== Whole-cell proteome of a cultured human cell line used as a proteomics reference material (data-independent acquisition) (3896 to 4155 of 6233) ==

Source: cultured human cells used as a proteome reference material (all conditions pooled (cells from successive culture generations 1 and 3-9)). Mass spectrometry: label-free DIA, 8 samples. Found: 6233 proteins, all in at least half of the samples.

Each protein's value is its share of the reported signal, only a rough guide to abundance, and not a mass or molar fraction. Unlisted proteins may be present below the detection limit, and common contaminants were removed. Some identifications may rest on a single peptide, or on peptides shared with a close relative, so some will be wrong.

- RBM27 (RNA-binding protein 27) [22 ppm]
- ITM2A (Integral membrane protein 2A) [22 ppm]
- DGAT1 (Diacylglycerol O-acyltransferase 1) [22 ppm]
- MCRIP1 (Mapk-regulated corepressor-interacting protein 1) [22 ppm]
- MYO5B (Unconventional myosin-Vb) [22 ppm]
- PPP1R11 (E3 ubiquitin-protein ligase PPP1R11) [22 ppm]
- DBT (Lipoamide acyltransferase component of branched-chain alpha-keto acid dehydrogenase complex, mitochondrial) [22 ppm]
- RRAGC (Ras-related GTP-binding protein C) [22 ppm]
- MRPS18C (Small ribosomal subunit protein bS18m) [22 ppm]
- GINS1 (DNA replication complex GINS protein PSF1) [22 ppm]
- ADK (Adenosine kinase) [22 ppm]
- TRMT1L (tRNA (guanine(27)-N(2))-dimethyltransferase) [22 ppm]
- RBMX2 (RNA-binding motif protein, X-linked 2) [22 ppm]
- BOLA1 (BolA-like protein 1) [21 ppm]
- DMAP1 (DNA methyltransferase 1-associated protein 1) [21 ppm]
- MEGF9 (Multiple epidermal growth factor-like domains protein 9) [21 ppm]
- GINS2 (DNA replication complex GINS protein PSF2) [21 ppm]
- KDM5C (Lysine-specific demethylase 5C) [21 ppm]
- ERLEC1 (Endoplasmic reticulum lectin 1) [21 ppm]
- ACSS1 (Acetyl-coenzyme A synthetase 2-like, mitochondrial) [21 ppm]
- MAP2 (Microtubule-associated protein 2) [21 ppm]
- SDHD (Succinate dehydrogenase [ubiquinone] cytochrome b small subunit, mitochondrial) [21 ppm]
- NMNAT1 (Nicotinamide/nicotinic acid mononucleotide adenylyltransferase 1) [21 ppm]
- CENPF (Centromere protein F) [21 ppm]
- AKAP13 (A-kinase anchor protein 13) [21 ppm]
- COMMD3 (COMM domain-containing protein 3) [21 ppm]
- CTU2 (Cytoplasmic tRNA 2-thiolation protein 2) [21 ppm]
- C2orf49 (Ashwin) [21 ppm]
- APBA1 (Amyloid-beta A4 precursor protein-binding family A member 1) [21 ppm]
- MRPL40 (Large ribosomal subunit protein mL40) [21 ppm]
- MRPL35 (Large ribosomal subunit protein bL35m) [21 ppm]
- TTC27 (Tetratricopeptide repeat protein 27) [21 ppm]
- MED31 (Mediator of RNA polymerase II transcription subunit 31) [21 ppm]
- SLC22A3 (Solute carrier family 22 member 3) [21 ppm]
- DDX31 (ATP-dependent DNA helicase DDX31) [21 ppm]
- NOL3 (Nucleolar protein 3) [21 ppm]
- PELO (Protein pelota homolog) [21 ppm]
- YIF1B (Protein YIF1B) [21 ppm]
- TTC38 (Tetratricopeptide repeat protein 38) [21 ppm]
- P4HA2 (Prolyl 4-hydroxylase subunit alpha-2) [21 ppm]
- PPP4R2 (Serine/threonine-protein phosphatase 4 regulatory subunit 2) [21 ppm]
- GMDS (GDP-mannose 4,6 dehydratase) [21 ppm]
- NUCB2 (Nucleobindin-2) [21 ppm]
- RHOT2 (Mitochondrial Rho GTPase 2) [21 ppm]
- ADPGK (ADP-dependent glucokinase) [21 ppm]
- TMBIM6 (Bax inhibitor 1) [21 ppm]
- TTC9 (Tetratricopeptide repeat protein 9A) [21 ppm]
- PURA (Transcriptional activator protein Pur-alpha) [21 ppm]
- GLMN (Glomulin) [21 ppm]
- IPO8 (Importin-8) [21 ppm]
- TRIM65 (E3 ubiquitin-protein ligase TRIM65) [21 ppm]
- SPAG7 (Sperm-associated antigen 7) [21 ppm]
- TNRC6A (Trinucleotide repeat-containing gene 6A protein) [21 ppm]
- NUB1 (NEDD8 ultimate buster 1) [21 ppm]
- POLR3C (DNA-directed RNA polymerase III subunit RPC3) [21 ppm]
- SSH3 (Protein phosphatase Slingshot homolog 3) [21 ppm]
- AKT2 (RAC-beta serine/threonine-protein kinase) [21 ppm]
- MSI2 (RNA-binding protein Musashi homolog 2) [21 ppm]
- PDCL (Phosducin-like protein) [21 ppm]
- VPS33B (Vacuolar protein sorting-associated protein 33B) [21 ppm]
- PHAX (Phosphorylated adapter RNA export protein) [21 ppm]
- PLPP1 (Phospholipid phosphatase 1) [21 ppm]
- BIRC6 (Dual E2 ubiquitin-conjugating enzyme/E3 ubiquitin-protein ligase BIRC6) [21 ppm]
- CLN3 (Battenin) [21 ppm]
- MED14 (Mediator of RNA polymerase II transcription subunit 14) [21 ppm]
- RBBP5 (Retinoblastoma-binding protein 5) [21 ppm]
- YIPF3 (Protein YIPF3) [21 ppm]
- ALKBH5 (RNA demethylase ALKBH5) [21 ppm]
- SMG8 (Nonsense-mediated mRNA decay factor SMG8) [21 ppm]
- RUSC1 (AP-4 complex accessory subunit RUSC1) [21 ppm]
- CLCNKB (Chloride channel protein ClC-Kb) [21 ppm]
- CHMP7 (Charged multivesicular body protein 7) [21 ppm]
- STK10 (Serine/threonine-protein kinase 10) [21 ppm]
- MAGED1 (Melanoma-associated antigen D1) [21 ppm]
- TSPAN7 (Tetraspanin-7) [21 ppm]
- ATP9A (Probable phospholipid-transporting ATPase IIA) [21 ppm]
- VPS35L (VPS35 endosomal protein-sorting factor-like) [21 ppm]
- IFT25 (Intraflagellar transport protein 25 homolog) [21 ppm]
- RAB3B (Ras-related protein Rab-3B) [21 ppm]
- MTCL2 (Microtubule cross-linking factor 2) [21 ppm]
- IREB2 (Iron-responsive element-binding protein 2) [21 ppm]
- PSEN1 (Presenilin-1) [21 ppm]
- MT-ND2 (NADH-ubiquinone oxidoreductase chain 2) [21 ppm]
- CARS2 (Probable cysteine--tRNA ligase, mitochondrial) [21 ppm]
- CDCA8 (Borealin) [21 ppm]
- ERGIC2 (Endoplasmic reticulum-Golgi intermediate compartment protein 2) [21 ppm]
- STAMBP (STAM-binding protein) [21 ppm]
- ACY1 (Aminoacylase-1) [21 ppm]
- SLC35B4 (Nucleotide sugar transporter SLC35B4) [21 ppm]
- GABARAPL2 (Gamma-aminobutyric acid receptor-associated protein-like 2) [21 ppm]
- RABGGTB (Geranylgeranyl transferase type-2 subunit beta) [21 ppm]
- OGFOD3 (2-oxoglutarate and iron-dependent oxygenase domain-containing protein 3) [21 ppm]
- COPS7A (COP9 signalosome complex subunit 7a) [20 ppm]
- REXO4 (RNA exonuclease 4) [20 ppm]
- ITPK1 (Inositol-tetrakisphosphate 1-kinase) [20 ppm]
- PRPSAP1 (Phosphoribosyl pyrophosphate synthase-associated protein 1) [20 ppm]
- FARS2 (Phenylalanine--tRNA ligase, mitochondrial) [20 ppm]
- PKP2 (Plakophilin-2) [20 ppm]
- WNK3 (Serine/threonine-protein kinase WNK3) [20 ppm]
- RIOK3 (Serine/threonine-protein kinase RIO3) [20 ppm]
- TRAPPC2/TRAPPC2B (Trafficking protein particle complex subunit 2) [20 ppm]
- EFL1 (Elongation factor-like GTPase 1) [20 ppm]
- SCAMP1 (Secretory carrier-associated membrane protein 1) [20 ppm]
- STEAP3 (Metalloreductase STEAP3) [20 ppm]
- SMYD5 (Protein-lysine N-trimethyltransferase SMYD5) [20 ppm]
- CC2D1B (Coiled-coil and C2 domain-containing protein 1B) [20 ppm]
- MCMBP (Mini-chromosome maintenance complex-binding protein) [20 ppm]
- RIN2 (Ras and Rab interactor 2) [20 ppm]
- LENG8 (Leukocyte receptor cluster member 8) [20 ppm]
- OXA1L (Mitochondrial inner membrane protein OXA1L) [20 ppm]
- TSPAN15 (Tetraspanin-15) [20 ppm]
- POLR3GL (DNA-directed RNA polymerase III subunit RPC7-like) [20 ppm]
- ORAI1 (Calcium release-activated calcium channel protein 1) [20 ppm]
- POLD3 (DNA polymerase delta subunit 3) [20 ppm]
- CCDC86 (Coiled-coil domain-containing protein 86) [20 ppm]
- NSUN4 (5-cytosine rRNA methyltransferase NSUN4) [20 ppm]
- UQCC1 (Ubiquinol-cytochrome c reductase complex assembly factor 1) [20 ppm]
- RBM26 (RNA-binding protein 26) [20 ppm]
- NOM1 (Nucleolar MIF4G domain-containing protein 1) [20 ppm]
- HDHD5 (Haloacid dehalogenase-like hydrolase domain-containing 5) [20 ppm]
- KDM3B (Lysine-specific demethylase 3B) [20 ppm]
- FTSJ1 (tRNA (cytidine(32)/guanosine(34)-2'-O)-methyltransferase) [20 ppm]
- MUC13 (Mucin-13) [20 ppm]
- BACC1 (BPTF-associated chromatin complex component 1) [20 ppm]
- MLPH (Melanophilin) [20 ppm]
- EIF2B3 (Translation initiation factor eIF2B subunit gamma) [20 ppm]
- NOB1 (RNA-binding protein NOB1) [20 ppm]
- PPP2CA (Serine/threonine-protein phosphatase 2A catalytic subunit alpha isoform) [20 ppm]
- MTPAP (Poly(A) RNA polymerase, mitochondrial) [20 ppm]
- STAT5A (Signal transducer and activator of transcription 5A) [20 ppm]
- DHX37 (Probable ATP-dependent RNA helicase DHX37) [20 ppm]
- C17orf75 (Protein Njmu-R1) [20 ppm]
- ACTR10 (Actin-related protein 10) [20 ppm]
- ATRN (Attractin) [20 ppm]
- PGGT1B (Geranylgeranyl transferase type-1 subunit beta) [20 ppm]
- MRPL28 (Large ribosomal subunit protein bL28m) [20 ppm]
- ITPRID2 (Protein ITPRID2) [20 ppm]
- BUB1B (Mitotic checkpoint serine/threonine-protein kinase BUB1 beta) [20 ppm]
- BUD23 (18S rRNA (guanine-N(7))-methyltransferase) [20 ppm]
- RPTOR (Regulatory-associated protein of mTOR) [20 ppm]
- MMP24OS (Protein MMP24OS) [20 ppm]
- SCLY (Selenocysteine lyase) [20 ppm]
- C1orf122 (Uncharacterized protein C1orf122) [20 ppm]
- NFATC2IP (NFATC2-interacting protein) [20 ppm]
- GDAP1 (Ganglioside-induced differentiation-associated protein 1) [20 ppm]
- CAMSAP2 (Calmodulin-regulated spectrin-associated protein 2) [20 ppm]
- VPS37A (Vacuolar protein sorting-associated protein 37A) [20 ppm]
- SFT2D3 (Vesicle transport protein SFT2C) [20 ppm]
- UTP23 (rRNA-processing protein UTP23 homolog) [20 ppm]
- COQ8A (Atypical kinase COQ8A, mitochondrial) [20 ppm]
- PHLDA1 (Pleckstrin homology-like domain family A member 1) [20 ppm]
- ALG1 (Chitobiosyldiphosphodolichol beta-mannosyltransferase) [20 ppm]
- SNTB1 (Beta-1-syntrophin) [20 ppm]
- RSF1 (Remodeling and spacing factor 1) [20 ppm]
- PGK2 (Phosphoglycerate kinase 2) [20 ppm]
- CDK12 (Cyclin-dependent kinase 12) [20 ppm]
- CDC16 (Cell division cycle protein 16 homolog) [20 ppm]
- RAP1GAP (Rap1 GTPase-activating protein 1) [20 ppm]
- GGT1 (Glutathione hydrolase 1 proenzyme) [20 ppm]
- SLC25A40 (Mitochondrial glutathione transporter SLC25A40) [20 ppm]
- PSIP1 (PC4 and SFRS1-interacting protein) [20 ppm]
- BCL2L1 (Bcl-2-like protein 1) [20 ppm]
- KIAA2013 (Uncharacterized protein KIAA2013) [20 ppm]
- MAP7D3 (MAP7 domain-containing protein 3) [20 ppm]
- TACC3 (Transforming acidic coiled-coil-containing protein 3) [20 ppm]
- ARFGEF3 (Brefeldin A-inhibited guanine nucleotide-exchange protein 3) [20 ppm]
- FMO5 (Flavin-containing monooxygenase 5) [20 ppm]
- APPL1 (DCC-interacting protein 13-alpha) [20 ppm]
- SPAG5 (Sperm-associated antigen 5) [20 ppm]
- MARCHF5 (E3 ubiquitin-protein ligase MARCHF5) [20 ppm]
- MAD1L1 (Mitotic spindle assembly checkpoint protein MAD1) [20 ppm]
- CCNH (Cyclin-H) [20 ppm]
- BCR (Breakpoint cluster region protein) [20 ppm]
- PRPF38B (Pre-mRNA-splicing factor 38B) [20 ppm]
- DCBLD2 (Discoidin, CUB and LCCL domain-containing protein 2) [20 ppm]
- MPG (DNA-3-methyladenine glycosylase) [20 ppm]
- FRRS1 (Ferric-chelate reductase 1) [20 ppm]
- ECT2 (Protein ECT2) [20 ppm]
- PIGS (GPI-anchor transamidase component PIGS) [20 ppm]
- RABEP1 (Rab GTPase-binding effector protein 1) [20 ppm]
- EDEM3 (ER degradation-enhancing alpha-mannosidase-like protein 3) [20 ppm]
- GFER (FAD-linked sulfhydryl oxidase ALR) [20 ppm]
- GAMT (Guanidinoacetate N-methyltransferase) [20 ppm]
- ATAD3B (ATPase family AAA domain-containing protein 3B) [20 ppm]
- AARSD1 (Alanyl-tRNA editing protein Aarsd1) [20 ppm]
- SLC39A11 (Zinc transporter ZIP11) [20 ppm]
- KCNAB2 (Voltage-gated potassium channel subunit beta-2) [19 ppm]
- RAB4A (Ras-related protein Rab-4A) [19 ppm]
- DDAH1 (N(G),N(G)-dimethylarginine dimethylaminohydrolase 1) [19 ppm]
- ANKZF1 (tRNA endonuclease ANKZF1) [19 ppm]
- RILP (Rab-interacting lysosomal protein) [19 ppm]
- RWDD4 (RWD domain-containing protein 4) [19 ppm]
- UBE2L6 (Ubiquitin/ISG15-conjugating enzyme E2 L6) [19 ppm]
- MOSPD2 (Motile sperm domain-containing protein 2) [19 ppm]
- STAG1 (Cohesin subunit SA-1) [19 ppm]
- DCP1A (mRNA-decapping enzyme 1A) [19 ppm]
- SUDS3 (Sin3 histone deacetylase corepressor complex component SDS3) [19 ppm]
- THEM4 (Acyl-coenzyme A thioesterase THEM4) [19 ppm]
- SASS6 (Spindle assembly abnormal protein 6 homolog) [19 ppm]
- THNSL1 (Threonine synthase-like 1) [19 ppm]
- TMEM126A (Transmembrane protein 126A) [19 ppm]
- TBC1D5 (TBC1 domain family member 5) [19 ppm]
- TOR1B (Torsin-1B) [19 ppm]
- BLOC1S3 (Biogenesis of lysosome-related organelles complex 1 subunit 3) [19 ppm]
- GEMIN6 (Gem-associated protein 6) [19 ppm]
- ATP2B4 (Plasma membrane calcium-transporting ATPase 4) [19 ppm]
- IRF2BPL (Probable E3 ubiquitin-protein ligase IRF2BPL) [19 ppm]
- LGALSL (Galectin-related protein) [19 ppm]
- MTFP1 (Mitochondrial fission process protein 1) [19 ppm]
- PIGO (GPI ethanolamine phosphate transferase 3, catalytic subunit) [19 ppm]
- ZNF687 (Zinc finger protein 687) [19 ppm]
- USP22 (Ubiquitin carboxyl-terminal hydrolase 22) [19 ppm]
- BSCL2 (Seipin) [19 ppm]
- DGUOK (Deoxyguanosine kinase, mitochondrial) [19 ppm]
- SLC25A44 (Solute carrier family 25 member 44) [19 ppm]
- DNTTIP1 (Deoxynucleotidyltransferase terminal-interacting protein 1) [19 ppm]
- B4GALT1 (Beta-1,4-galactosyltransferase 1) [19 ppm]
- TSPAN13 (Tetraspanin-13) [19 ppm]
- CHAMP1 (Chromosome alignment-maintaining phosphoprotein 1) [19 ppm]
- POLD4 (DNA polymerase delta subunit 4) [19 ppm]
- XRCC4 (DNA repair protein XRCC4) [19 ppm]
- CHD1 (Chromodomain-helicase-DNA-binding protein 1) [19 ppm]
- NOA1 (Nitric oxide-associated protein 1) [19 ppm]
- CKS2 (Cyclin-dependent kinases regulatory subunit 2) [19 ppm]
- SLC25A25 (Mitochondrial adenyl nucleotide antiporter SLC25A25) [19 ppm]
- TIMP1 (Metalloproteinase inhibitor 1) [19 ppm]
- HAUS4 (HAUS augmin-like complex subunit 4) [19 ppm]
- MMGT1 (ER membrane protein complex subunit 5) [19 ppm]
- TMEM87A (Transmembrane protein 87A) [19 ppm]
- MGAT2 (Alpha-1,6-mannosyl-glycoprotein 2-beta-N-acetylglucosaminyltransferase) [19 ppm]
- DCTN6 (Dynactin subunit 6) [19 ppm]
- LGSN (Lengsin) [19 ppm]
- STARD7 (StAR-related lipid transfer protein 7, mitochondrial) [19 ppm]
- ZBED1 (E3 SUMO-protein ligase ZBED1) [19 ppm]
- CHCHD5 (Coiled-coil-helix-coiled-coil-helix domain-containing protein 5) [19 ppm]
- ABCB1 (ATP-dependent translocase ABCB1) [19 ppm]
- ERI3 (ERI1 exoribonuclease 3) [19 ppm]
- VTI1A (Vesicle transport through interaction with t-SNAREs homolog 1A) [19 ppm]
- MRPL52 (Large ribosomal subunit protein mL52) [19 ppm]
- AASDHPPT (L-aminoadipate-semialdehyde dehydrogenase-phosphopantetheinyl transferase) [19 ppm]
- CWC27 (Spliceosome-associated protein CWC27 homolog) [19 ppm]
- PDK1 ([Pyruvate dehydrogenase (acetyl-transferring)] kinase isozyme 1, mitochondrial) [19 ppm]
- ARID1A (AT-rich interactive domain-containing protein 1A) [19 ppm]
- OPLAH (5-oxoprolinase) [19 ppm]
- MAPKAPK2 (MAP kinase-activated protein kinase 2) [19 ppm]
- STEAP1 (STEAP1 protein) [19 ppm]
- CCDC22 (Coiled-coil domain-containing protein 22) [19 ppm]
- NADSYN1 (Glutamine-dependent NAD(+) synthetase) [19 ppm]
- SIAE (Sialate O-acetylesterase) [19 ppm]
- RBM19 (Probable RNA-binding protein 19) [19 ppm]
- SMAP1 (Stromal membrane-associated protein 1) [19 ppm]
- UBL7 (Ubiquitin-like protein 7) [19 ppm]
- TMEM209 (Transmembrane protein 209) [19 ppm]
- IRAK4 (Interleukin-1 receptor-associated kinase 4) [19 ppm]
- UQCC3 (Ubiquinol-cytochrome-c reductase complex assembly factor 3) [19 ppm]
- BORCS5 (BLOC-1-related complex subunit 5) [19 ppm]
- ARIH2 (E3 ubiquitin-protein ligase ARIH2) [19 ppm]
- GEMIN4 (Gem-associated protein 4) [19 ppm]
- DDX50 (ATP-dependent RNA helicase DDX50) [19 ppm]
- WDR70 (WD repeat-containing protein 70) [19 ppm]